Title: PF3D7_0207400, Serine repeat antigen 7 in Plasmodium falciparum

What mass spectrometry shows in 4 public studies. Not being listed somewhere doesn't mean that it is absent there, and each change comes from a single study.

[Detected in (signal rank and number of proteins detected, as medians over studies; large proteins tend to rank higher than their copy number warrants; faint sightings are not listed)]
  cultured cells (Plasmodium falciparum with Homo sapiens) [#920 of 2500 (1 study)]
  cultured cells [#1900 of 3800 (2 studies, 1700 to 2000)]
  asexual blood stage (Plasmodium falciparum with Homo sapiens) [#2500 of 5900 (1 study)]